Title: POX1 (Acyl-coenzyme A oxidase), Saccharomyces cerevisiae [P13711]

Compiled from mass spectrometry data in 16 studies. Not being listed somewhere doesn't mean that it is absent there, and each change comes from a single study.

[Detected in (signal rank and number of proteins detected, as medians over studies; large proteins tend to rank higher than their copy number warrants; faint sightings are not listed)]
- meiotic cells [#300 of 2600 (1 study)]
- colonies [#1200 of 2500 (1 study)]

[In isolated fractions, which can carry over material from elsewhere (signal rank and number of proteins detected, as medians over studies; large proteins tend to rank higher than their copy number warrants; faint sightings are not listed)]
- cultured cells, mitochondria [#550 of 2500 (2 studies, 170 to 920)]

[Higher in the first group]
- Saccharomyces cerevisiae P1 strain colonies grown 4 days on GMA medium; whi2 deletion vs wild type: 2.4-fold (n=3)
- Saccharomyces cerevisiae P1 strain colonies grown 4 days on GMA medium; psr1 psr2 double deletion vs wild type: 2.6-fold (n=3)
- Saccharomyces cerevisiae cells; stationary phase vs logarithmic phase, both in YPD medium: quantified only in YPD stationary (n=2)
- diploid SK1 budding yeast cells; 5 h vs 0 h in sporulation medium: 1.8-fold (n=3)
- diploid SK1 budding yeast cells; 10 h vs 0 h in sporulation medium: 2.7-fold (n=3)
- Saccharomyces cerevisiae BY4741 cells; 2 h glycerol at 37°C vs glucose, wild type: quantified only in WT glycerol (n=4)
- Saccharomyces cerevisiae cells; ethanol vs glucose as carbon source, wild type: quantified only in WT ethanol (n=4)
- whole cells of Saccharomyces cerevisiae strain BY4741; oleate vs glucose as carbon source: 350-fold (n=4)
- haploid Saccharomyces cerevisiae cells grown in SCD medium; glucose starvation in SC medium for 20 h vs exponential growth in glucose medium: 2.7-fold (n=4)

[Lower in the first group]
- Saccharomyces cerevisiae chemostat cultures at dilution rate 0.2 per hour; nitrogen limitation (C/N 30) vs carbon limitation: 7.8-fold (n=2)
- Saccharomyces cerevisiae chemostat cultures at dilution rate 0.2 per hour; nitrogen limitation (C/N 50) vs carbon limitation: 13-fold (n=2)
- Saccharomyces cerevisiae chemostat cultures at dilution rate 0.2 per hour; nitrogen limitation (C/N 115) vs carbon limitation: 17-fold (n=2)
- Saccharomyces cerevisiae W303-derived yeast cells; atg13 pho81 double deletion vs wild type, both under nitrogen starvation: quantified only in WT N-starved (n=3)
- haploid Saccharomyces cerevisiae cells grown in SCD medium; antimycin A vs no antimycin A, 20 h glucose starvation: 2.9-fold (n=4)
- mitochondria isolated from Saccharomyces cerevisiae YPH499 cells; 37 °C vs 23 °C in wild type: 4-fold (n=4)

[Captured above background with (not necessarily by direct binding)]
- Xrn1-TAP affinity purifications from Saccharomyces cerevisiae (BY4741 background) vs total cell extracts of Saccharomyces cerevisiae Xrn1-TAP strain (BY4741 background); Xrn1-TAP eluate vs total cell extract, post-diauxic shift: 4.1-fold (n=3)
- GFP-Trap pull-downs from baker's yeast cells; Pwp2-GFP pull-down vs GFP alone, both with empty vector: quantified only in Pwp2 ev (n=4)
- GFP-Trap pull-downs from baker's yeast cells; Utp18-GFP pull-down vs GFP alone, both with empty vector: quantified only in Utp18 ev (n=4)
- GFP-Trap pull-downs from baker's yeast cells; Utp18-GFP pull-down vs GFP alone, both with b2-DHFR clogger induced: 2.6-fold (n=4)
- anti-FLAG pull-downs from lysed mitochondria of Saccharomyces cerevisiae; Phb2-FLAG pull-down vs untagged wild-type control, LDS elution: 2.8-fold (n=3)
- anti-HA immunoprecipitates from isolated mitochondria of Saccharomyces cerevisiae; Aim11-HA pull-down vs empty vector: 3-fold (n=2)